# Lipid changes in mouse bone marrow-derived macrophages after 48 h of TLR2 stimulation (rows 1–190 of 380)

Wild-type mouse bone marrow-derived macrophages were treated for 48 h with a Toll-like receptor 2 ligand or left untreated and analysed by shotgun lipidomics. TLR2 recognises bacterial lipoproteins and signals through the adaptor MyD88 to drive inflammatory gene expression.

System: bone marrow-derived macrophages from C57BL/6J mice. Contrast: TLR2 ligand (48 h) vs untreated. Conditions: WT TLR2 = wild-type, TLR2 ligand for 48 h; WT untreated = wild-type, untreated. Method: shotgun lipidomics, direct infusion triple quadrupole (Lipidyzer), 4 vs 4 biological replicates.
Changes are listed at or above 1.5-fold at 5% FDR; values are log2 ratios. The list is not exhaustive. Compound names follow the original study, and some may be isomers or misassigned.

Of 561 compounds tested, 363 were higher and 17 lower in “WT TLR2” than in “WT untreated”.

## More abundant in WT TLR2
TG 14:0_33:1: +4.3, 4/4 agree; TG 16:0_31:0: +4.1, 4/4 agree; TG 16:0_31:1: +4.0, 4/4 agree; TG 18:1_31:0: +3.8, 4/4 agree; TG 18:1_31:1: +3.8, 4/4 agree; TG 16:0_33:1: +3.7, 4/4 agree; TG 16:0_33:2: +3.6, 4/4 agree; TG 14:0_35:1: +3.5, 4/4 agree; TG 14:0_32:1: +3.4, 4/4 agree; TG 15:0_32:0: +3.4, 4/4 agree; TG 15:0_34:1: +3.2, 4/4 agree; TG 18:0_31:0: +3.2, 4/4 agree; TG 16:1_31:0: +3.2, 4/4 agree; TG 14:0_32:0: +3.1, 4/4 agree; TG 16:0_30:0: +3.1, 4/4 agree; TG 16:0_33:0: +3.0, 4/4 agree; TG 14:0_34:1: +3.0, 4/4 agree; TG 16:1_33:1: +3.0, 4/4 agree; TG 14:0_34:2: +3.0, 4/4 agree; TG 18:1_33:1: +2.9, 4/4 agree; TG 20:1_30:0: +2.9, 4/4 agree.
TG 18:1_30:1: +2.9, 4/4 agree; TG 18:1_30:0: +2.9, 4/4 agree; TG 15:0_34:0: +2.9, 4/4 agree; TG 16:0_32:1: +2.9, 4/4 agree; TG 16:1_30:0: +2.9, 4/4 agree; TG 18:0_33:1: +2.8, 4/4 agree; TG 18:1_33:0: +2.8, 4/4 agree; TG 16:0_32:2: +2.8, 4/4 agree; TG 16:1_33:0: +2.7, 4/4 agree; TG 16:0_30:1: +2.7, 4/4 agree; TG 16:1_32:1: +2.7, 4/4 agree; TG 15:0_36:1: +2.7, 4/4 agree; PE 16:0/16:1: +2.6, 4/4 agree; TG 17:0_32:1: +2.6, 4/4 agree; TG 14:0_36:2: +2.6, 4/4 agree; TG 16:0_35:1: +2.6, 4/4 agree; TG 15:0_34:2: +2.6, 4/4 agree; PC 16:0/14:1: +2.5, 4/4 agree; TG 18:1_32:1: +2.5, 4/4 agree; TG 14:0_34:0: +2.5, 4/4 agree; TG 20:1_32:1: +2.5, 4/4 agree.
PE 18:0/14:1: +2.5, 4/4 agree; TG 16:1_35:2: +2.5, 4/4 agree; TG 16:0_35:2: +2.5, 4/4 agree; HexCer 18:1;O2/16:0: +2.5, 4/4 agree; TG 16:1_32:0: +2.4, 4/4 agree; DG 14:0_16:0: +2.4, 4/4 agree; TG 17:0_32:0: +2.4, 4/4 agree; TG 16:0_34:2: +2.4, 4/4 agree; TG 16:1_34:2: +2.4, 4/4 agree; TG 15:0_36:2: +2.4, 4/4 agree; PC 14:0/14:0: +2.3, 4/4 agree; TG 18:0_33:0: +2.3, 4/4 agree; PE O-16:0/16:1: +2.3, 4/4 agree; TG 18:0_30:0: +2.3, 4/4 agree; TG 16:0_32:0: +2.3, 4/4 agree; TG 16:1_34:1: +2.3, 4/4 agree; TG 18:0_30:1: +2.3, 4/4 agree; TG 18:1_32:2: +2.3, 4/4 agree; PC 18:1/14:1: +2.3, 4/4 agree; TG 14:0_36:1: +2.3, 4/4 agree; TG 20:0_32:1: +2.3, 4/4 agree.
TG 14:0_38:2: +2.2, 4/4 agree; PE 17:0/16:1: +2.2, 4/4 agree; TG 16:0_34:1: +2.2, 4/4 agree; TG 20:1_32:0: +2.2, 4/4 agree; TG 22:6_33:1: +2.2, 4/4 agree; TG 16:0_35:0: +2.2, 4/4 agree; TG 18:1_32:0: +2.2, 4/4 agree; TG 16:0_36:7: +2.2, 4/4 agree; HexCer with a 22:1 acyl chain: +2.2, 4/4 agree; TG 16:1_35:1: +2.2, 4/4 agree; PE P-16:0/16:1: +2.1, 4/4 agree; TG 16:0_40:8: +2.1, 4/4 agree; PE 14:0/18:1: +2.1, 4/4 agree; TG 17:0_34:1: +2.1, 4/4 agree; TG 16:0_37:2: +2.1, 4/4 agree; TG 16:0_37:1: +2.1, 4/4 agree; TG 18:0_32:1: +2.1, 4/4 agree; TG 16:0_36:2: +2.0, 4/4 agree; HexCer with a 26:1 acyl chain: +2.0, 4/4 agree; TG 20:1_34:2: +2.0, 4/4 agree; DG 16:1_16:1: +2.0, 4/4 agree.
DG 14:0_16:1: +2.0, 4/4 agree; TG 16:0_40:2: +2.0, 4/4 agree; DG 16:0_16:0: +2.0, 4/4 agree; DG 16:1_18:1: +2.0, 4/4 agree; HexCer with a 24:1 acyl chain: +2.0, 4/4 agree; PE P-14:0/18:1: +2.0, 4/4 agree; TG 18:1_34:1: +2.0, 4/4 agree; TG 18:1_35:0: +2.0, 4/4 agree; TG 17:0_34:2: +2.0, 4/4 agree; TG 18:1_34:2: +2.0, 4/4 agree; TG 16:1_36:2: +1.9, 4/4 agree; PE 18:0/16:1: +1.9, 4/4 agree; TG 20:0_32:0: +1.9, 4/4 agree; TG 16:1_36:7: +1.9, 4/4 agree; DG 16:0_16:1: +1.9, 4/4 agree; PE 16:0/18:2: +1.9, 4/4 agree; TG 20:1_34:1: +1.9, 4/4 agree; TG 16:0_40:1: +1.9, 4/4 agree; PC 15:0/16:1: +1.9, 4/4 agree; TG 20:0_34:1: +1.9, 4/4 agree; PE O-18:0/16:1: +1.9, 4/4 agree.
HexCer with a 26:0 acyl chain: +1.9, 4/4 agree; TG 18:1_35:1: +1.9, 4/4 agree; TG 16:0_38:2: +1.9, 4/4 agree; DG 14:0_18:1: +1.8, 4/4 agree; TG 18:0_32:2: +1.8, 4/4 agree; PE O-16:0/16:0: +1.8, 4/4 agree; PC 14:0/16:1: +1.8, 4/4 agree; PE 18:1/16:1: +1.8, 4/4 agree; TG 17:0_36:2: +1.8, 4/4 agree; PE 16:0/17:0: +1.8, 4/4 agree; TG 16:1_38:2: +1.8, 4/4 agree; TG 17:0_34:0: +1.8, 4/4 agree; TG 14:0_36:0: +1.7, 4/4 agree; PC 17:0/16:1: +1.7, 4/4 agree; PE P-18:1/16:1: +1.7, 4/4 agree; PC 18:0/16:1: +1.7, 4/4 agree; TG 16:1_34:0: +1.7, 4/4 agree; DG 16:1_18:0: +1.7, 4/4 agree; PC 14:0/18:1: +1.7, 4/4 agree; HexCer 18:1;O2/18:0: +1.7, 4/4 agree; TG 18:1_37:0: +1.7, 4/4 agree.
TG 18:1_37:1: +1.7, 4/4 agree; TG 16:0_37:0: +1.7, 4/4 agree; PC 16:0/16:1: +1.7, 4/4 agree; PC 20:0/16:1: +1.7, 4/4 agree; DG 15:0_18:1: +1.7, 4/4 agree; TG 16:0_38:1: +1.7, 4/4 agree; PE P-16:1/18:1: +1.7, 4/4 agree; LPE 16:0: +1.7, 4/4 agree; TG 18:0_35:1: +1.7, 4/4 agree; PE 18:1/14:1: +1.7, 4/4 agree; PE O-16:0/18:1: +1.7, 4/4 agree; TG 18:1_40:1: +1.7, 4/4 agree; TG 16:0_38:0: +1.6, 4/4 agree; TG 16:0_34:0: +1.6, 4/4 agree; HexCer with a 24:0 acyl chain: +1.6, 4/4 agree; TG 18:1_36:2: +1.6, 4/4 agree; TG 16:0_36:1: +1.6, 4/4 agree; TG 18:0_34:2: +1.6, 4/4 agree; PE 16:0/20:4: +1.6, 4/4 agree; TG 16:0_34:3: +1.6, 4/4 agree; DG 16:0_18:1: +1.6, 4/4 agree.
PC 18:1/16:1: +1.6, 4/4 agree; PE 14:0/20:4: +1.6, 4/4 agree; TG 18:0_32:0: +1.6, 4/4 agree; TG 17:0_36:1: +1.6, 4/4 agree; TG 18:1_40:2: +1.6, 4/4 agree; DG 18:1_22:4: +1.6, 4/4 agree; PE P-18:1/18:2: +1.6, 4/4 agree.

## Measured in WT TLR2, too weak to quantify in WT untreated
PC 18:0/14:1: 4/4 replicates; PE 16:0/15:0: 4/4 replicates; PE 15:0/16:1: 4/4 replicates; PE 16:0/14:1: 4/4 replicates; PE 14:0/18:2: 4/4 replicates; TG 14:0_31:0: 4/4 replicates; TG 18:1_29:0: 4/4 replicates; PE 14:0/20:1: 4/4 replicates; DG 14:0_14:0: 4/4 replicates.
PE P-18:0/14:1: 4/4 replicates; TG 16:0_29:0: 4/4 replicates; PE P-18:1/14:1: 4/4 replicates; HexCer 18:1;O2/14:0: 4/4 replicates; TG 15:0_32:1: 4/4 replicates; HexCer with a 20:1 acyl chain: 4/4 replicates; DG 18:2_22:4: 4/4 replicates; TG 18:1_34:6: 4/4 replicates; TG 16:0_28:0: 4/4 replicates.
TG 18:1_28:0: 4/4 replicates.

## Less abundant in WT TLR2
CE 22:5: -1.6, 3/3 agree; CE 20:3: -1.1, 4/4 agree; PC 18:0/20:4: -0.9, 4/4 agree; PC 18:0/20:3: -0.9, 4/4 agree; CE 20:1: -0.8, 4/4 agree; LPC 20:4: -0.8, 4/4 agree; PC 18:2/18:2: -0.7, 4/4 agree; LPC 20:3: -0.7, 4/4 agree; PC 18:1/20:3: -0.6, 4/4 agree; PC 18:2/20:4: -0.6, 4/4 agree.

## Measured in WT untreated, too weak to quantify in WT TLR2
CE 22:4: 4/4 replicates; Cer 18:0;O2/18:1: 4/4 replicates; LPC 20:2: 4/4 replicates; CE 24:1: 4/4 replicates; DG 20:0_20:0: 4/4 replicates; CE 20:0: 4/4 replicates; CE 22:1: 4/4 replicates.

The largest rises are in triacylglycerols, many carrying saturated or odd-numbered chains, consistent with lipid droplet accumulation in activated macrophages. On the other side, several cholesteryl esters and arachidonate- or 20:3-containing phosphatidylcholines and lysophosphatidylcholines decrease, which may reflect mobilisation of these polyunsaturated fatty acids.